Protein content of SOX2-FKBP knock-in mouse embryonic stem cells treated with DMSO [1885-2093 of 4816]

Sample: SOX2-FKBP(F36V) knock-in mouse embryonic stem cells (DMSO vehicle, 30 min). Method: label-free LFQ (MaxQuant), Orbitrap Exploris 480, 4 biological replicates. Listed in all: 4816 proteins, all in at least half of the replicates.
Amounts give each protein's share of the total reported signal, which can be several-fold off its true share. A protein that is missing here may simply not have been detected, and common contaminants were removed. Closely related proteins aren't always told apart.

gene	description	share (ppm)	detected_in
Tfcp2l1	Transcription factor CP2-like protein 1	77	4/4
Rnf114	E3 ubiquitin-protein ligase RNF114	77	4/4
Dnaja3	DnaJ homolog subfamily A member 3, mitochondrial	77	4/4
Atp6v1c1	V-type proton ATPase subunit C 1	77	4/4
Wdr46	WD repeat-containing protein 46	77	4/4
Chchd4	Mitochondrial intermembrane space import and assembly protein 40	77	4/4
Dctd	Deoxycytidylate deaminase	77	4/4
Wdtc1	WD and tetratricopeptide repeats protein 1	77	4/4
Nudcd1	NudC domain-containing protein 1	77	4/4
Snx6	Sorting nexin-6	77	4/4
Sympk	Symplekin	77	4/4
Faf1	FAS-associated factor 1	76	4/4
Stub1	E3 ubiquitin-protein ligase CHIP	76	4/4
Eif4e2	Eukaryotic translation initiation factor 4E type 2	76	4/4
Sp1	Transcription factor Sp1	76	4/4
Gtf2b	Transcription initiation factor IIB	76	4/4
Plcb3	1-phosphatidylinositol 4,5-bisphosphate phosphodiesterase beta-3	76	4/4
Hadhb	Trifunctional enzyme subunit beta, mitochondrial	76	4/4
Edc3	Enhancer of mRNA-decapping protein 3	76	4/4
Pmpca	Mitochondrial-processing peptidase subunit alpha	76	4/4
Tut4	Terminal uridylyltransferase 4	76	4/4
Slc39a7	Zinc transporter SLC39A7	76	4/4
Shroom3	Protein Shroom3	76	4/4
Cdyl2	Chromodomain Y-like protein 2	76	4/4
Otud4	OTU domain-containing protein 4	76	4/4
Dnajc5	DnaJ homolog subfamily C member 5	76	4/4
Slc7a1	High affinity cationic amino acid transporter 1	76	4/4
Supt6h	Transcription elongation factor SPT6	75	4/4
Fam98a	Protein FAM98A	75	4/4
Gaa	Lysosomal alpha-glucosidase	75	4/4
Scaf8	SR-related and CTD-associated factor 8	75	4/4
Asl	Argininosuccinate lyase	75	4/4
Pex14	Peroxisomal membrane protein PEX14	75	4/4
Sfxn1	Sideroflexin-1	75	4/4
Mrps31	Small ribosomal subunit protein mS31	75	4/4
Zfp57	Zinc finger protein 57	75	4/4
Exosc9	Exosome complex component RRP45	75	4/4
Arhgef1	Rho guanine nucleotide exchange factor 1	75	4/4
Tfam	Transcription factor A, mitochondrial	75	4/4
Jagn1	Protein jagunal homolog 1	75	4/4
Clptm1	Putative lipid scramblase CLPTM1	75	4/4
Cstf2t	Cleavage stimulation factor subunit 2 tau variant	75	4/4
Ccnh	Cyclin-H	75	4/4
Golm1	Golgi membrane protein 1	74	4/4
Rbm28	RNA-binding protein 28	74	4/4
Ddx10	Probable ATP-dependent RNA helicase DDX10	74	4/4
Camk2g	Calcium/calmodulin-dependent protein kinase type II subunit gamma	74	4/4
Ccdc25	Coiled-coil domain-containing protein 25	74	4/4
Atp6v1d	V-type proton ATPase subunit D	74	4/4
Rrp15	RRP15-like protein	74	4/4
Snap23	Synaptosomal-associated protein 23	74	4/4
Thumpd3	tRNA (guanine(6)-N(2))-methyltransferase THUMP3	74	4/4
Cops7b	COP9 signalosome complex subunit 7b	74	4/4
Noc3l	Nucleolar complex protein 3 homolog	74	4/4
Gatad2b	Transcriptional repressor p66-beta	74	4/4
Cyb5r1	NADH-cytochrome b5 reductase 1	74	4/4
Mrps35	Small ribosomal subunit protein mS35	74	4/4
Nrdc	Nardilysin	73	4/4
Ipo4	Importin-4	73	4/4
Tbl2	Transducin beta-like protein 2	73	4/4
Ndufa6	NADH dehydrogenase [ubiquinone] 1 alpha subcomplex subunit 6	73	4/4
Pdia5	Protein disulfide-isomerase A5	73	4/4
Hmgn5	High mobility group nucleosome-binding domain-containing protein 5	73	4/4
Gtf2e1	General transcription factor IIE subunit 1	73	4/4
Uchl1	Ubiquitin carboxyl-terminal hydrolase isozyme L1	73	4/4
Ythdf1	YTH domain-containing family protein 1	73	4/4
Stk24	Serine/threonine-protein kinase 24	73	4/4
Sptlc2	Serine palmitoyltransferase 2	73	4/4
Ccdc12	Coiled-coil domain-containing protein 12	73	4/4
Rfc1	Replication factor C subunit 1	73	4/4
Pakap	PALM2-AKAP2 fusion protein	73	4/4
Msi1	RNA-binding protein Musashi homolog 1	73	4/4
Nudcd3	NudC domain-containing protein 3	73	4/4
Pepd	Xaa-Pro dipeptidase	73	4/4
Nosip	Nitric oxide synthase-interacting protein	73	4/4
Pdcd10	Programmed cell death protein 10	73	3/4
Prkar1a	cAMP-dependent protein kinase type I-alpha regulatory subunit	72	4/4
Qrich1	Transcriptional regulator QRICH1	72	4/4
Khdc3	KH domain-containing protein 3	72	4/4
Herc4	Probable E3 ubiquitin-protein ligase HERC4	72	4/4
Wnk1	Serine/threonine-protein kinase WNK1	72	4/4
Sdhd	Succinate dehydrogenase [ubiquinone] cytochrome b small subunit, mitochondrial	72	4/4
Atl2	Atlastin-2	72	4/4
Arid3a	AT-rich interactive domain-containing protein 3A	72	4/4
Eif3m	Eukaryotic translation initiation factor 3 subunit M	72	4/4
Ero1a	ERO1-like protein alpha	72	4/4
Cul5	Cullin-5	72	4/4
Triobp	TRIO and F-actin-binding protein	72	4/4
Swap70	Switch-associated protein 70	72	4/4
Pak4	Serine/threonine-protein kinase PAK 4	72	4/4
Jpt1	Jupiter microtubule associated homolog 1	72	4/4
Stag1	Cohesin subunit SA-1	72	4/4
Frmd8	FERM domain-containing protein 8	72	3/4
Lsg1	Large subunit GTPase 1 homolog	72	4/4
Ap3d1	AP-3 complex subunit delta-1	72	4/4
Dus3l	tRNA-dihydrouridine(47) synthase [NAD(P)(+)]-like	72	4/4
Hdac6	Protein deacetylase HDAC6	71	4/4
Naprt	Nicotinate phosphoribosyltransferase	71	4/4
Ddx54	ATP-dependent RNA helicase DDX54	71	4/4
Gpn1	GPN-loop GTPase 1	71	4/4
Ddx49	Probable ATP-dependent RNA helicase DDX49	71	4/4
Gfer	FAD-linked sulfhydryl oxidase ALR	71	4/4
Ppp1r14b	Protein phosphatase 1 regulatory subunit 14B	71	3/4
Ubr3	E3 ubiquitin-protein ligase UBR3	71	3/4
Adk	Adenosine kinase	71	4/4
Cwc22	Pre-mRNA-splicing factor CWC22 homolog	71	4/4
Gdi1	Rab GDP dissociation inhibitor alpha	71	4/4
Ndc1	Nucleoporin NDC1	71	4/4
Cggbp1	CGG triplet repeat-binding protein 1	71	4/4
Ndufb11	NADH dehydrogenase [ubiquinone] 1 beta subcomplex subunit 11, mitochondrial	71	4/4
Gtse1	G2 and S phase-expressed protein 1	71	4/4
Sltm	SAFB-like transcription modulator	71	4/4
Rbm34	RNA-binding protein 34	71	4/4
Ccdc6	Coiled-coil domain-containing protein 6	71	4/4
Pcid2	PCI domain-containing protein 2	71	4/4
Fxr2	RNA-binding protein FXR2	70	4/4
Pcnt	Pericentrin	70	4/4
Ankmy2	Ankyrin repeat and MYND domain-containing protein 2	70	4/4
Nif3l1	NIF3-like protein 1	70	4/4
Slc29a1	Equilibrative nucleoside transporter 1	70	4/4
Sumf2	Inactive C-alpha-formylglycine-generating enzyme 2	70	4/4
Skt	Sickle tail protein	70	4/4
Rnf40	E3 ubiquitin-protein ligase BRE1B	70	4/4
Zmym4	Zinc finger MYM-type protein 4	70	4/4
Sp3	Transcription factor Sp3	70	4/4
Sap130	Histone deacetylase complex subunit SAP130	70	4/4
Smarcad1	SWI/SNF-related matrix-associated actin-dependent regulator of chromatin subfamily A containing DEAD/H box 1	70	4/4
Fanci	Fanconi anemia group I protein homolog	70	4/4
Opa1	Dynamin-like GTPase OPA1, mitochondrial	70	4/4
Slc25a20	Mitochondrial carnitine/acylcarnitine carrier protein	70	4/4
Uck2	Uridine-cytidine kinase 2	70	4/4
Apoe	Apolipoprotein E	70	4/4
Txnl4a	Thioredoxin-like protein 4A	70	4/4
Gldc	Glycine dehydrogenase (decarboxylating), mitochondrial	70	4/4
Pmvk	Phosphomevalonate kinase	70	4/4
Ddx24	ATP-dependent RNA helicase DDX24	70	4/4
Ppp2r1b	Serine/threonine-protein phosphatase 2A 65 kDa regulatory subunit A beta isoform	70	4/4
Ap3b1	AP-3 complex subunit beta-1	70	4/4
Rsl24d1	Probable ribosome biogenesis protein RLP24	70	4/4
Isy1	Pre-mRNA-splicing factor ISY1 homolog	70	4/4
Cyp20a1	Cytochrome P450 20A1	70	4/4
Snx1	Sorting nexin-1	70	4/4
Morf4l1	Mortality factor 4-like protein 1	70	4/4
Poldip2	Polymerase delta-interacting protein 2	70	4/4
Exosc6	Exosome complex component MTR3	69	4/4
Smc6	Structural maintenance of chromosomes protein 6	69	4/4
Xpo4	Exportin-4	69	4/4
Rcor2	REST corepressor 2	69	4/4
Pcm1	Pericentriolar material 1 protein	69	4/4
Pcmt1	Protein-L-isoaspartate(D-aspartate) O-methyltransferase	69	4/4
Hacd3	Very-long-chain (3R)-3-hydroxyacyl-CoA dehydratase 3	69	3/4
Clpb	Mitochondrial disaggregase	69	4/4
Dnajc10	DnaJ homolog subfamily C member 10	69	4/4
Pus7	Pseudouridylate synthase 7 homolog	69	4/4
Gpt2	Alanine aminotransferase 2	69	4/4
Polr1b	DNA-directed RNA polymerase I subunit RPA2	69	4/4
Seh1l	Nucleoporin SEH1	69	4/4
DSCC1	Sister chromatid cohesion protein DCC1	69	3/4
Lamp2	Lysosome-associated membrane glycoprotein 2	69	4/4
Scp2	Sterol carrier protein 2	69	4/4
Fhl3	Four and a half LIM domains protein 3	69	4/4
Crmp1	Dihydropyrimidinase-related protein 1	69	4/4
Stk38	Serine/threonine-protein kinase 38	69	4/4
Aacs	Acetoacetyl-CoA synthetase	69	4/4
Chmp1b1	Charged multivesicular body protein 1B1	68	4/4
Wdr26	WD repeat-containing protein 26	68	4/4
Ilkap	Integrin-linked kinase-associated serine/threonine phosphatase 2C	68	4/4
Pqbp1	Polyglutamine-binding protein 1	68	4/4
Elp4	Elongator complex protein 4	68	4/4
Kansl1	KAT8 regulatory NSL complex subunit 1	68	4/4
Mfsd10	Major facilitator superfamily domain-containing protein 10	68	4/4
Ppa2	Inorganic pyrophosphatase 2, mitochondrial	68	4/4
Nemf	Ribosome quality control complex subunit NEMF	68	4/4
Eif4ebp1	Eukaryotic translation initiation factor 4E-binding protein 1	68	3/4
Nudt9	ADP-ribose pyrophosphatase, mitochondrial	68	4/4
Sdf2	Stromal cell-derived factor 2	68	4/4
Hirip3	HIRA-interacting protein 3	68	4/4
Ccdc93	Coiled-coil domain-containing protein 93	68	4/4
Lefty2	Left-right determination factor 2	68	4/4
S100a13	Protein S100-A13	68	4/4
Ckap2	Cytoskeleton-associated protein 2	68	4/4
Ctr9	RNA polymerase-associated protein CTR9 homolog	68	4/4
Ghitm	Growth hormone-inducible transmembrane protein	68	4/4
Smad2	Mothers against decapentaplegic homolog 2	68	4/4
Tmem165	Putative divalent cation/proton antiporter TMEM165	68	4/4
Nudt2	Bis(5'-nucleosyl)-tetraphosphatase [asymmetrical]	68	4/4
Ccz1	Vacuolar fusion protein CCZ1 homolog	68	4/4
Ebp	3-beta-hydroxysteroid-Delta(8),Delta(7)-isomerase	68	4/4
Acsl4	Long-chain-fatty-acid--CoA ligase 4	68	4/4
LRWD1	Leucine-rich repeat and WD repeat-containing protein 1	68	4/4
Armt1	Damage-control phosphatase ARMT1	67	4/4
Rbm7	RNA-binding protein 7	67	4/4
Srp14	Signal recognition particle 14 kDa protein	67	4/4
Krr1	KRR1 small subunit processome component homolog	67	4/4
Nudt5	ADP-sugar pyrophosphatase	67	4/4
Pbrm1	Protein polybromo-1	67	4/4
Strbp	Spermatid perinuclear RNA-binding protein	67	4/4
Pdcl3	Phosducin-like protein 3	67	4/4
Paip1	Polyadenylate-binding protein-interacting protein 1	67	4/4
Vps33a	Vacuolar protein sorting-associated protein 33A	67	3/4
Pfdn5	Prefoldin subunit 5	67	4/4
Rala	Ras-related protein Ral-A	67	4/4
Micos10	MICOS complex subunit Mic10	67	4/4
Arfgap1	ADP-ribosylation factor GTPase-activating protein 1	67	4/4
Rsu1	Ras suppressor protein 1	67	4/4
Far1	Fatty acyl-CoA reductase 1	67	4/4
Acsl1	Long-chain-fatty-acid--CoA ligase 1	67	4/4
Pnpt1	Polyribonucleotide nucleotidyltransferase 1, mitochondrial	67	4/4
Usp10	Ubiquitin carboxyl-terminal hydrolase 10	67	4/4